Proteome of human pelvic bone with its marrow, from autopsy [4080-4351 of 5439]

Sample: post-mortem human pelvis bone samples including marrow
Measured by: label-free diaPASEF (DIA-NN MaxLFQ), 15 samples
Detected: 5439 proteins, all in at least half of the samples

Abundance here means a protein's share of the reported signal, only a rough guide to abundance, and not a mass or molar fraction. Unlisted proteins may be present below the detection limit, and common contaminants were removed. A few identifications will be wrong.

Protein GOLM2 (GOLM2) [Q6P4E1]: 20 ppm; UBX domain-containing protein 6 (UBXN6) [Q9BZV1]: 20 ppm, detected in 14 of 15; Vacuolar protein sorting-associated protein 41 homolog (VPS41) [P49754]: 20 ppm, detected in 14 of 15; Immunoglobulin kappa variable 1-27 (IGKV1-27) [A0A075B6S5]: 20 ppm, detected in 13 of 15; U3 small nucleolar ribonucleoprotein protein MPP10 (MPHOSPH10) [O00566]: 20 ppm, detected in 13 of 15; Sialic acid-binding Ig-like lectin 9 (SIGLEC9) [Q9Y336]: 20 ppm, detected in 10 of 15; Transcription initiation factor TFIID subunit 1 (TAF1) [P21675]: 20 ppm, detected in 8 of 15; BCL2/adenovirus E1B 19 kDa protein-interacting protein 3-like (BNIP3L) [O60238]: 20 ppm.
cAMP-dependent protein kinase catalytic subunit beta (PRKACB) [P22694]: 20 ppm, detected in 11 of 15; NADH-ubiquinone oxidoreductase chain 1 (MT-ND1) [P03886]: 20 ppm, detected in 13 of 15; Growth hormone-inducible transmembrane protein (GHITM) [Q9H3K2]: 20 ppm, detected in 14 of 15; PH and SEC7 domain-containing protein 4 (PSD4) [Q8NDX1]: 20 ppm, detected in 14 of 15; Protein phosphatase 1F (PPM1F) [P49593]: 20 ppm; Mitochondrial enolase superfamily member 1 (ENOSF1) [Q7L5Y1]: 20 ppm, detected in 14 of 15; Enoyl-CoA hydratase domain-containing protein 3, mitochondrial (ECHDC3) [Q96DC8]: 20 ppm, detected in 13 of 15; ER membrane protein complex subunit 4 (EMC4) [Q5J8M3]: 20 ppm, detected in 11 of 15.
Pleckstrin homology domain-containing family A member 2 (PLEKHA2) [Q9HB19]: 20 ppm, detected in 10 of 15; AP-1 complex subunit sigma-1A (AP1S1) [P61966]: 20 ppm, detected in 10 of 15; Megakaryocyte and platelet inhibitory receptor G6b (MPIG6B) [O95866]: 20 ppm; Transcription factor E2F4 (E2F4) [Q16254]: 20 ppm, detected in 14 of 15; Ribosomal protein S6 kinase alpha-4 (RPS6KA4) [O75676]: 20 ppm, detected in 14 of 15; Homeobox-containing protein 1 (HMBOX1) [Q6NT76]: 20 ppm, detected in 11 of 15; Adapter molecule crk (CRK) [P46108]: 20 ppm, detected in 14 of 15; Bystin (BYSL) [Q13895]: 20 ppm, detected in 14 of 15.
Vam6/Vps39-like protein (VPS39) [Q96JC1]: 20 ppm; Phosphatidylcholine transfer protein (PCTP) [Q9UKL6]: 20 ppm, detected in 14 of 15; Pre-rRNA-processing protein TSR1 homolog (TSR1) [Q2NL82]: 19 ppm, detected in 14 of 15; Proline-, glutamic acid- and leucine-rich protein 1 (PELP1) [Q8IZL8]: 19 ppm, detected in 14 of 15; Macrosialin (CD68) [P34810]: 19 ppm, detected in 14 of 15; Magnesium-dependent phosphatase 1 (MDP1) [Q86V88]: 19 ppm, detected in 14 of 15; P-selectin (SELP) [P16109]: 19 ppm, detected in 14 of 15; SHC-transforming protein 1 (SHC1) [P29353]: 19 ppm, detected in 13 of 15.
Protein Z-dependent protease inhibitor (SERPINA10) [Q9UK55]: 19 ppm, detected in 11 of 15; TP53-binding protein 1 (TP53BP1) [Q12888]: 19 ppm, detected in 12 of 15; Galectin-related protein (LGALSL) [Q3ZCW2]: 19 ppm; Mitogen-activated protein kinase kinase kinase kinase 1 (MAP4K1) [Q92918]: 19 ppm, detected in 12 of 15; Polyunsaturated fatty acid lipoxygenase ALOX12 (ALOX12) [P18054]: 19 ppm, detected in 14 of 15; Transformation/transcription domain-associated protein (TRRAP) [Q9Y4A5]: 19 ppm, detected in 12 of 15; Vesicle transport protein USE1 (USE1) [Q9NZ43]: 19 ppm, detected in 14 of 15; NF-kappa-B essential modulator (IKBKG) [Q9Y6K9]: 19 ppm, detected in 14 of 15.
Endoribonuclease Dicer (DICER1) [Q9UPY3]: 19 ppm, detected in 12 of 15; ADP-ribose glycohydrolase OARD1 (OARD1) [Q9Y530]: 19 ppm; SEC14-like protein 2 (SEC14L2) [O76054]: 19 ppm, detected in 12 of 15; Maestro heat-like repeat-containing protein family member 1 (MROH1) [Q8NDA8]: 19 ppm; Syntaxin-18 (STX18) [Q9P2W9]: 19 ppm, detected in 14 of 15; Vitamin K-dependent protein C (PROC) [P04070]: 19 ppm, detected in 11 of 15; Serine/threonine-protein phosphatase 2B catalytic subunit beta isoform (PPP3CB) [P16298]: 19 ppm, detected in 14 of 15; Retinol-binding protein 1 (RBP1) [P09455]: 19 ppm, detected in 13 of 15.
Pre-mRNA-splicing factor SPF27 (BCAS2) [O75934]: 19 ppm, detected in 14 of 15; Putative heat shock protein HSP 90-beta-3 (HSP90AB3P) [Q58FF7]: 19 ppm, detected in 9 of 15; La-related protein 4B (LARP4B) [Q92615]: 19 ppm, detected in 11 of 15; Trafficking protein particle complex subunit 11 (TRAPPC11) [Q7Z392]: 19 ppm; Vitamin K epoxide reductase complex subunit 1 (VKORC1) [Q9BQB6]: 19 ppm; Replication termination factor 2 (RTF2) [Q9BY42]: 19 ppm, detected in 11 of 15; General transcription factor 3C polypeptide 3 (GTF3C3) [Q9Y5Q9]: 19 ppm, detected in 13 of 15; Ras-related protein Rab-33A (RAB33A/RAB33B) [Q14088]: 19 ppm, detected in 14 of 15.
Glycosaminoglycan xylosylkinase (FAM20B) [O75063]: 19 ppm; Coagulation factor V (F5) [P12259]: 19 ppm, detected in 13 of 15; Secernin-1 (SCRN1) [Q12765]: 19 ppm; Reticulophagy regulator 3 (RETREG3) [Q86VR2]: 19 ppm, detected in 14 of 15; Phosphatidylinositol 3-kinase catalytic subunit type 3 (PIK3C3) [Q8NEB9]: 19 ppm; DIS3-like exonuclease 2 (DIS3L2) [Q8IYB7]: 19 ppm; CTD small phosphatase-like protein 2 (CTDSPL2) [Q05D32]: 19 ppm, detected in 10 of 15; Caveolae-associated protein 3 (CAVIN3) [Q969G5]: 19 ppm, detected in 10 of 15.
Raftlin (RFTN1) [Q14699]: 19 ppm, detected in 14 of 15; Protein FAM118A (FAM118A) [Q9NWS6]: 19 ppm, detected in 11 of 15; Rho family-interacting cell polarization regulator 2 (RIPOR2) [Q9Y4F9]: 19 ppm, detected in 13 of 15; Aurora kinase B (AURKB) [Q96GD4]: 19 ppm, detected in 14 of 15; Immunoglobulin lambda variable 3-19 (IGLV3-19) [P01714]: 19 ppm, detected in 12 of 15; pre-rRNA 2'-O-ribose RNA methyltransferase FTSJ3 (FTSJ3) [Q8IY81]: 19 ppm, detected in 12 of 15; Structural maintenance of chromosomes protein 5 (SMC5) [Q8IY18]: 19 ppm, detected in 14 of 15; Phenylalanine--tRNA ligase, mitochondrial (FARS2) [O95363]: 19 ppm, detected in 14 of 15.
Rho GTPase-activating protein 30 (ARHGAP30) [Q7Z6I6]: 19 ppm; Cytosolic Fe-S cluster assembly factor NUBP2 (NUBP2) [Q9Y5Y2]: 19 ppm, detected in 8 of 15; RNA-binding protein 42 (RBM42) [Q9BTD8]: 19 ppm, detected in 12 of 15; U3 small nucleolar RNA-associated protein 4 homolog (UTP4) [Q969X6]: 19 ppm, detected in 13 of 15; Mitogen-activated protein kinase 7 (MAPK7) [Q13164]: 19 ppm, detected in 12 of 15; BRCA2 and CDKN1A-interacting protein (BCCIP) [Q9P287]: 19 ppm, detected in 12 of 15; WD repeat-containing protein 70 (WDR70) [Q9NW82]: 19 ppm, detected in 14 of 15; Phosducin-like protein 3 (PDCL3) [Q9H2J4]: 19 ppm, detected in 14 of 15.
Glycosylated lysosomal membrane protein (GLMP) [Q8WWB7]: 19 ppm, detected in 12 of 15; Myosin-4 (MYH4) [Q9Y623]: 19 ppm, detected in 11 of 15; GPI-anchor transamidase (PIGK) [Q92643]: 19 ppm, detected in 14 of 15; Large ribosomal subunit protein uL22m (MRPL22) [Q9NWU5]: 19 ppm; Activating signal cointegrator 1 complex subunit 1 (ASCC1) [Q8N9N2]: 19 ppm, detected in 14 of 15; Cilia- and flagella-associated protein 99 (CFAP99) [D6REC4]: 19 ppm, detected in 11 of 15; Pre-mRNA-splicing factor ATP-dependent RNA helicase PRP16 (DHX38) [Q92620]: 19 ppm, detected in 13 of 15; E3 ubiquitin-protein ligase RNF31 (RNF31) [Q96EP0]: 19 ppm, detected in 14 of 15.
Large ribosomal subunit protein mL45 (MRPL45) [Q9BRJ2]: 19 ppm, detected in 11 of 15; Centromere protein C (CENPC) [Q03188]: 19 ppm, detected in 12 of 15; Ras-related protein Rab-5A (RAB5A) [P20339]: 19 ppm; Serine/threonine-protein kinase MRCK beta (CDC42BPB) [Q9Y5S2]: 19 ppm, detected in 12 of 15; Synaptogyrin-1 (SYNGR1) [O43759]: 19 ppm, detected in 14 of 15; Mitogen-activated protein kinase 9 (MAPK9) [P45984]: 19 ppm, detected in 12 of 15; Bax inhibitor 1 (TMBIM6) [P55061]: 19 ppm, detected in 14 of 15; AT-rich interactive domain-containing protein 2 (ARID2) [Q68CP9]: 19 ppm.
Autophagy-related protein 2 homolog A (ATG2A) [Q2TAZ0]: 19 ppm, detected in 13 of 15; CD48 antigen (CD48) [P09326]: 19 ppm, detected in 9 of 15; Integrator complex subunit 7 (INTS7) [Q9NVH2]: 19 ppm, detected in 14 of 15; Peroxisomal targeting signal 1 receptor (PEX5) [P50542]: 19 ppm, detected in 12 of 15; Protein DPCD (DPCD) [Q9BVM2]: 19 ppm, detected in 9 of 15; Tyrosine-protein kinase Lck (LCK) [P06239]: 19 ppm, detected in 13 of 15; Chondroitin sulfate N-acetylgalactosaminyltransferase 2 (CSGALNACT2) [Q8N6G5]: 19 ppm, detected in 13 of 15; Dephospho-CoA kinase domain-containing protein (DCAKD) [Q8WVC6]: 19 ppm, detected in 10 of 15.
Sodium-coupled neutral amino acid transporter 5 (SLC38A5) [Q8WUX1]: 19 ppm, detected in 12 of 15; Medium-chain acyl-CoA ligase ACSF2, mitochondrial (ACSF2) [Q96CM8]: 19 ppm; Helicase-like transcription factor (HLTF) [Q14527]: 19 ppm, detected in 14 of 15; Uncharacterized protein C1orf50 (C1orf50) [Q9BV19]: 19 ppm, detected in 9 of 15; Integrator complex subunit 13 (INTS13) [Q9NVM9]: 19 ppm, detected in 13 of 15; GTPase IMAP family member 5 (GIMAP5) [Q96F15]: 19 ppm; Endoplasmic reticulum-Golgi intermediate compartment protein 3 (ERGIC3) [Q9Y282]: 19 ppm; Tensin-3 (TNS3) [Q68CZ2]: 19 ppm, detected in 14 of 15.
Anillin (ANLN) [Q9NQW6]: 19 ppm, detected in 12 of 15; Low affinity immunoglobulin gamma Fc region receptor III-A (FCGR3A) [P08637]: 19 ppm, detected in 8 of 15; Histone acetyltransferase KAT7 (KAT7) [O95251]: 19 ppm, detected in 10 of 15; Protein MON2 homolog (MON2) [Q7Z3U7]: 19 ppm, detected in 14 of 15; Zinc finger CCHC domain-containing protein 17 (ZCCHC17) [Q9NP64]: 19 ppm, detected in 13 of 15; Mitochondrial import receptor subunit TOM22 homolog (TOMM22) [Q9NS69]: 19 ppm, detected in 14 of 15; Calmegin (CLGN) [O14967]: 19 ppm, detected in 9 of 15; High mobility group nucleosome-binding domain-containing protein 4 (HMGN4) [O00479]: 19 ppm, detected in 12 of 15.
Patatin-like phospholipase domain-containing protein 2 (PNPLA2) [Q96AD5]: 19 ppm; Ribonuclease P protein subunit p30 (RPP30) [P78346]: 19 ppm, detected in 11 of 15; Kinesin-like protein KIFC1 (KIFC1) [Q9BW19]: 19 ppm, detected in 14 of 15; Negative elongation factor C/D (NELFCD) [Q8IXH7]: 19 ppm, detected in 11 of 15; Neural cell adhesion molecule L1-like protein (CHL1) [O00533]: 19 ppm; Pre-mRNA-splicing factor 38A (PRPF38A) [Q8NAV1]: 19 ppm, detected in 14 of 15; Sulfite oxidase, mitochondrial (SUOX) [P51687]: 19 ppm, detected in 12 of 15; Dimethyladenosine transferase (DIMT1) [Q9UNQ2]: 19 ppm.
Ras-related protein Rab-4B (RAB4B) [P61018]: 19 ppm, detected in 12 of 15; Guanylate-binding protein 5 (GBP5) [Q96PP8]: 19 ppm, detected in 13 of 15; Formin-like protein 3 (FMNL3) [Q8IVF7]: 18 ppm, detected in 8 of 15; NADH dehydrogenase [ubiquinone] 1 alpha subcomplex assembly factor 4 (NDUFAF4) [Q9P032]: 18 ppm, detected in 14 of 15; Succinate dehydrogenase cytochrome b560 subunit, mitochondrial (SDHC) [Q99643]: 18 ppm; Vacuolar protein sorting-associated protein 53 homolog (VPS53) [Q5VIR6]: 18 ppm, detected in 11 of 15; Nuclear cap-binding protein subunit 3 (NCBP3) [Q53F19]: 18 ppm; Transcription initiation factor IIA subunit 2 (GTF2A2) [P52657]: 18 ppm, detected in 11 of 15.
1-acyl-sn-glycerol-3-phosphate acyltransferase gamma (AGPAT3) [Q9NRZ7]: 18 ppm; Small ribosomal subunit protein uS10m (MRPS10) [P82664]: 18 ppm, detected in 8 of 15; Dehydrogenase/reductase SDR family member 11 (DHRS11) [Q6UWP2]: 18 ppm; Methylmalonyl-CoA epimerase, mitochondrial (MCEE) [Q96PE7]: 18 ppm, detected in 13 of 15; Transcription factor Sp3 (SP3) [Q02447]: 18 ppm, detected in 13 of 15; Inositol 1,4,5-trisphosphate-gated calcium channel ITPR3 (ITPR3) [Q14573]: 18 ppm, detected in 13 of 15; High mobility group protein 20A (HMG20A) [Q9NP66]: 18 ppm, detected in 14 of 15; Adenosine deaminase (ADA) [P00813]: 18 ppm, detected in 14 of 15.
Exosome complex component RRP40 (EXOSC3) [Q9NQT5]: 18 ppm, detected in 14 of 15; Carboxypeptidase D (CPD) [O75976]: 18 ppm, detected in 13 of 15; Thiol S-methyltransferase TMT1B (TMT1B) [Q6UX53]: 18 ppm, detected in 12 of 15; Golgin subfamily A member 2 (GOLGA2) [Q08379]: 18 ppm; Sialin (SLC17A5) [Q9NRA2]: 18 ppm, detected in 13 of 15; COP9 signalosome complex subunit 7b (COPS7B) [Q9H9Q2]: 18 ppm, detected in 13 of 15; Apolipoprotein C-III (APOC3) [P02656]: 18 ppm, detected in 11 of 15; Acetyl-coenzyme A synthetase, cytoplasmic (ACSS2) [Q9NR19]: 18 ppm, detected in 10 of 15.
YTH domain-containing family protein 2 (YTHDF2) [Q9Y5A9]: 18 ppm, detected in 12 of 15; Phosphatidylinositol 4-phosphate 3-kinase C2 domain-containing subunit alpha (PIK3C2A) [O00443]: 18 ppm, detected in 13 of 15; Huntingtin-interacting protein 1-related protein (HIP1R) [O75146]: 18 ppm, detected in 10 of 15; Diphosphoinositol polyphosphate phosphohydrolase NUDT4B (NUDT4B/NUDT4) [A0A024RBG1]: 18 ppm, detected in 14 of 15; Ras GTPase-activating protein 3 (RASA3) [Q14644]: 18 ppm, detected in 14 of 15; Ras-related protein Rab-6B (RAB6B) [Q9NRW1]: 18 ppm; Angiogenin (ANG) [P03950]: 18 ppm, detected in 13 of 15; Ceramide synthase 4 (CERS4) [Q9HA82]: 18 ppm, detected in 12 of 15.
Polycomb protein SUZ12 (SUZ12) [Q15022]: 18 ppm, detected in 10 of 15; Phosphatidylinositol N-acetylglucosaminyltransferase subunit Q (PIGQ) [Q9BRB3]: 18 ppm, detected in 11 of 15; Cytohesin-4 (CYTH4) [Q9UIA0]: 18 ppm, detected in 11 of 15; Myotubularin-related protein 9 (MTMR9) [Q96QG7]: 18 ppm; Transcription initiation factor TFIID subunit 5 (TAF5) [Q15542]: 18 ppm, detected in 14 of 15; Forkhead box protein K1 (FOXK1) [P85037]: 18 ppm, detected in 13 of 15; NFATC2-interacting protein (NFATC2IP) [Q8NCF5]: 18 ppm, detected in 12 of 15; Lysophosphatidylcholine acyltransferase 1 (LPCAT1) [Q8NF37]: 18 ppm, detected in 14 of 15.
Acyloxyacyl hydrolase (AOAH) [P28039]: 18 ppm, detected in 11 of 15; Transmembrane channel-like protein 6 (TMC6) [Q7Z403]: 18 ppm, detected in 11 of 15; Anaphase-promoting complex subunit 7 (ANAPC7) [Q9UJX3]: 18 ppm, detected in 14 of 15; WD repeat domain phosphoinositide-interacting protein 1 (WIPI1) [Q5MNZ9]: 18 ppm, detected in 10 of 15; Geranylgeranyl pyrophosphate synthase (GGPS1) [O95749]: 18 ppm, detected in 12 of 15; RanBP-type and C3HC4-type zinc finger-containing protein 1 (RBCK1) [Q9BYM8]: 18 ppm, detected in 13 of 15; CXXC-type zinc finger protein 1 (CXXC1) [Q9P0U4]: 18 ppm, detected in 14 of 15; Ribonucleoside-diphosphate reductase subunit M2 B (RRM2B) [Q7LG56]: 18 ppm, detected in 14 of 15.
Golgi resident protein GCP60 (ACBD3) [Q9H3P7]: 18 ppm, detected in 14 of 15; Cytosolic phospholipase A2 (PLA2G4A) [P47712]: 18 ppm, detected in 13 of 15; Rho family-interacting cell polarization regulator 1 (RIPOR1) [Q6ZS17]: 18 ppm, detected in 13 of 15; N-acetylmuramoyl-L-alanine amidase (PGLYRP2) [Q96PD5]: 18 ppm, detected in 12 of 15; Antiviral innate immune response receptor RIG-I (RIGI) [O95786]: 18 ppm, detected in 14 of 15; RNA binding motif protein, X-linked-like-1 (RBMXL1) [Q96E39]: 18 ppm, detected in 10 of 15; Retinoic acid receptor RXR-alpha (RXRA/RXRB) [P19793]: 18 ppm, detected in 13 of 15; Golgin subfamily A member 4 (GOLGA4) [Q13439]: 18 ppm, detected in 12 of 15.
Osteopetrosis-associated transmembrane protein 1 (OSTM1) [Q86WC4]: 18 ppm, detected in 11 of 15; Histone lysine demethylase PHF8 (PHF8) [Q9UPP1]: 18 ppm, detected in 10 of 15; Membrane-associated phosphatidylinositol transfer protein 1 (PITPNM1) [O00562]: 18 ppm, detected in 11 of 15; Ras-related protein Rab-24 (RAB24) [Q969Q5]: 18 ppm, detected in 13 of 15; Girdin (CCDC88A) [Q3V6T2]: 18 ppm, detected in 12 of 15; HLA class II histocompatibility antigen, DO alpha chain (HLA-DOA) [P06340]: 18 ppm, detected in 12 of 15; Methyltransferase-like 26 (METTL26) [Q96S19]: 18 ppm, detected in 14 of 15; E3 ubiquitin-protein ligase ARIH2 (ARIH2) [O95376]: 18 ppm, detected in 13 of 15.
DnaJ homolog subfamily C member 17 (DNAJC17) [Q9NVM6]: 18 ppm, detected in 12 of 15; Docking protein 1 (DOK1) [Q99704]: 18 ppm, detected in 10 of 15; Pyrroline-5-carboxylate reductase 1, mitochondrial (PYCR1) [P32322]: 18 ppm, detected in 13 of 15; 1-acylglycerol-3-phosphate O-acyltransferase ABHD5 (ABHD5) [Q8WTS1]: 18 ppm, detected in 11 of 15; Oxysterol-binding protein-related protein 1 (OSBPL1A) [Q9BXW6]: 18 ppm, detected in 13 of 15; Conserved oligomeric Golgi complex subunit 3 (COG3) [Q96JB2]: 18 ppm, detected in 12 of 15; Histone deacetylase 7 (HDAC7) [Q8WUI4]: 18 ppm, detected in 11 of 15; E3 ubiquitin-protein ligase MARCHF5 (MARCHF5) [Q9NX47]: 18 ppm.
Unconventional myosin-Va (MYO5A) [Q9Y4I1]: 18 ppm, detected in 12 of 15; Guanine nucleotide-binding protein G(I)/G(S)/G(O) subunit gamma-7 (GNG7) [O60262]: 18 ppm, detected in 11 of 15; E3 ubiquitin-protein ligase DTX3L (DTX3L) [Q8TDB6]: 18 ppm, detected in 14 of 15; Membrane-bound glycerophospholipid O-acyltransferase 2 (MBOAT2) [Q6ZWT7]: 18 ppm, detected in 12 of 15; Nuclear factor 1 A-type (NFIA) [Q12857]: 18 ppm, detected in 14 of 15; Eukaryotic peptide chain release factor GTP-binding subunit ERF3B (GSPT2) [Q8IYD1]: 18 ppm, detected in 13 of 15; CD2-associated protein (CD2AP) [Q9Y5K6]: 18 ppm, detected in 11 of 15; Ubiquitin-conjugating enzyme E2 E1 (UBE2E1) [P51965]: 18 ppm, detected in 12 of 15.
BolA-like protein 1 (BOLA1) [Q9Y3E2]: 18 ppm, detected in 13 of 15; Large ribosomal subunit protein bL21m (MRPL21) [Q7Z2W9]: 18 ppm; Protein PALS2 (PALS2) [Q9NZW5]: 18 ppm, detected in 10 of 15; Myosin-13 (MYH13) [Q9UKX3]: 18 ppm, detected in 9 of 15; NAD(P)H dehydrogenase [quinone] 1 (NQO1) [P15559]: 18 ppm, detected in 11 of 15; Probable bifunctional dTTP/UTP pyrophosphatase/methyltransferase protein (ASMTL) [O95671]: 18 ppm; CTP synthase 2 (CTPS2) [Q9NRF8]: 18 ppm, detected in 14 of 15; L-selectin (SELL) [P14151]: 18 ppm, detected in 9 of 15.
Death-associated protein kinase 1 (DAPK1) [P53355]: 18 ppm, detected in 11 of 15; Ras-related GTP-binding protein A (RRAGA) [Q7L523]: 18 ppm; Serine/threonine-protein phosphatase 1 regulatory subunit 10 (PPP1R10) [Q96QC0]: 17 ppm, detected in 13 of 15; Granzyme A (GZMA) [P12544]: 17 ppm, detected in 14 of 15; Torsin-2A (TOR2A) [Q5JU69]: 17 ppm, detected in 10 of 15; Cytosolic carboxypeptidase 1 (AGTPBP1) [Q9UPW5]: 17 ppm; Selenide, water dikinase 2 (SEPHS2) [Q99611]: 17 ppm, detected in 12 of 15; CLIP-associating protein 1 (CLASP1) [Q7Z460]: 17 ppm, detected in 14 of 15.
Cilia- and flagella-associated protein 20 (CFAP20) [Q9Y6A4]: 17 ppm, detected in 14 of 15; EGF domain-specific O-linked N-acetylglucosamine transferase (EOGT) [Q5NDL2]: 17 ppm, detected in 11 of 15; Trans-Golgi network integral membrane protein 2 (TGOLN2) [O43493]: 17 ppm, detected in 14 of 15; Nuclear cap-binding protein subunit 2 (NCBP2) [P52298]: 17 ppm, detected in 14 of 15; Syntaxin-6 (STX6) [O43752]: 17 ppm, detected in 14 of 15; Integrin alpha-7 (ITGA7) [Q13683]: 17 ppm, detected in 11 of 15; Fanconi anemia group D2 protein (FANCD2) [Q9BXW9]: 17 ppm, detected in 14 of 15; DnaJ homolog subfamily B member 4 (DNAJB4) [Q9UDY4]: 17 ppm.
Glycerol kinase (GK) [P32189]: 17 ppm, detected in 14 of 15; Ubiquinol-cytochrome c reductase complex assembly factor 1 (UQCC1) [Q9NVA1]: 17 ppm; Ectonucleotide pyrophosphatase/phosphodiesterase family member 5 (ENPP5) [Q9UJA9]: 17 ppm, detected in 10 of 15; Transducin-like enhancer protein 3 (TLE3/TLE4) [Q04726]: 17 ppm, detected in 12 of 15; RNA-binding protein 28 (RBM28) [Q9NW13]: 17 ppm, detected in 12 of 15; Integrator complex subunit 8 (INTS8) [Q75QN2]: 17 ppm, detected in 14 of 15; Protein FAM91A1 (FAM91A1) [Q658Y4]: 17 ppm, detected in 13 of 15; Pituitary tumor-transforming gene 1 protein-interacting protein (PTTG1IP) [P53801]: 17 ppm, detected in 11 of 15.
KN motif and ankyrin repeat domain-containing protein 4 (KANK4) [Q5T7N3]: 17 ppm, detected in 10 of 15; Toll-like receptor 8 (TLR8) [Q9NR97]: 17 ppm, detected in 12 of 15; Jupiter microtubule associated homolog 2 (JPT2) [Q9H910]: 17 ppm, detected in 14 of 15; Methylthioribose-1-phosphate isomerase (MRI1) [Q9BV20]: 17 ppm, detected in 14 of 15; Bcl-2-like protein 13 (BCL2L13) [Q9BXK5]: 17 ppm, detected in 12 of 15; Golgi phosphoprotein 3 (GOLPH3) [Q9H4A6]: 17 ppm, detected in 13 of 15; Nck-associated protein 1 (NCKAP1) [Q9Y2A7]: 17 ppm, detected in 12 of 15; Mth938 domain-containing protein (AAMDC) [Q9H7C9]: 17 ppm, detected in 13 of 15.
Condensin-2 complex subunit D3 (NCAPD3) [P42695]: 17 ppm, detected in 13 of 15; G-patch domain and KOW motifs-containing protein (GPKOW) [Q92917]: 17 ppm, detected in 13 of 15; Terminal nucleotidyltransferase 5C (TENT5C) [Q5VWP2]: 17 ppm, detected in 14 of 15; BRISC and BRCA1-A complex member 2 (BABAM2) [Q9NXR7]: 17 ppm, detected in 14 of 15; Leptin receptor (LEPR) [P48357]: 17 ppm, detected in 13 of 15; Protein mono-ADP-ribosyltransferase PARP12 (PARP12) [Q9H0J9]: 17 ppm, detected in 10 of 15; Dolichyl pyrophosphate Man9GlcNAc2 alpha-1,3-glucosyltransferase (ALG6) [Q9Y672]: 17 ppm, detected in 14 of 15; Methylmalonyl-CoA mutase, mitochondrial (MMUT) [P22033]: 17 ppm.
Proteasome activator complex subunit 4 (PSME4) [Q14997]: 17 ppm, detected in 13 of 15; ATP-dependent RNA helicase DDX55 (DDX55) [Q8NHQ9]: 17 ppm, detected in 12 of 15; Carboxypeptidase Q (CPQ) [Q9Y646]: 17 ppm, detected in 10 of 15; Serine/threonine-protein kinase B-raf (BRAF) [P15056]: 17 ppm, detected in 11 of 15; Uncharacterized protein KIAA0930 (KIAA0930) [Q6ICG6]: 17 ppm, detected in 10 of 15; DNA polymerase epsilon subunit 3 (POLE3) [Q9NRF9]: 17 ppm, detected in 12 of 15; Zinc finger CCCH domain-containing protein 18 (ZC3H18) [Q86VM9]: 17 ppm, detected in 11 of 15; Sorting nexin-4 (SNX4) [O95219]: 17 ppm, detected in 14 of 15.
Small ribosomal subunit protein mS35 (MRPS35) [P82673]: 17 ppm, detected in 14 of 15; UDP-N-acetylglucosamine--dolichyl-phosphate N-acetylglucosaminephosphotransferase (DPAGT1) [Q9H3H5]: 17 ppm, detected in 11 of 15; Arf-GAP domain and FG repeat-containing protein 2 (AGFG2) [O95081]: 17 ppm, detected in 9 of 15; KN motif and ankyrin repeat domain-containing protein 2 (KANK2) [Q63ZY3]: 17 ppm; Armadillo repeat-containing protein 10 (ARMC10) [Q8N2F6]: 17 ppm; BAG family molecular chaperone regulator 5 (BAG5) [Q9UL15]: 17 ppm, detected in 14 of 15; Probable tRNA(His) guanylyltransferase (THG1L) [Q9NWX6]: 17 ppm; Peptidyl-prolyl cis-trans isomerase FKBP9 (FKBP9) [O95302]: 17 ppm, detected in 9 of 15.